Title: I79_011831 Sister chromatid cohesion protein PDS5-like B, Cricetulus griseus

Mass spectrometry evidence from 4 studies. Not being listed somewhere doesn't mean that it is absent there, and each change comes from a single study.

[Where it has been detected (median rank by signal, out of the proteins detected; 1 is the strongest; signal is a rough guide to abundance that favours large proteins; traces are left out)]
  CHO-K1GS cells | #660 of 4700 (1 study)
  CHO-K1 cells | #1600 of 4400 (3 studies, 890 to 2700)

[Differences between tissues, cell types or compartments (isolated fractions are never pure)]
  small extracellular vesicles vs soluble host cell protein, late death phase [Cricetulus griseus CHO-K1 cells]: quantified only in HCP late death (n=2)